== PF3D7_0925900 (Parasitophorous vacuolar protein 5, putative), Plasmodium falciparum [Q8I2Q0] ==

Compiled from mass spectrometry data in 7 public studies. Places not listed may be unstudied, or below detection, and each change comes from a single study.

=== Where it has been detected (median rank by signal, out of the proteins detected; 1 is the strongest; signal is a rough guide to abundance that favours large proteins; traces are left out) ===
- asexual blood stage (Plasmodium falciparum with Homo sapiens): #49 of 5900 (1 study)
- gametocytes: #53 of 4300 (1 study)
- stage V gametocytes: #68 of 2300 (1 study)
- cultured cells: #100 of 3500 (3 studies, 39 to 130)
- cultured cells (Plasmodium falciparum with Homo sapiens): #470 of 2500 (1 study)

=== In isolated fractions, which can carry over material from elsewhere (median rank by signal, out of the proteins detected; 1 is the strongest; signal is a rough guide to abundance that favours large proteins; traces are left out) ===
- gametocytes, 35-45% sucrose fraction: #290 of 1700 (1 study)
- gametocytes, 45-60% sucrose fraction: #370 of 1700 (1 study)
- gametocytes, 25-35% sucrose fraction: #490 of 1600 (1 study)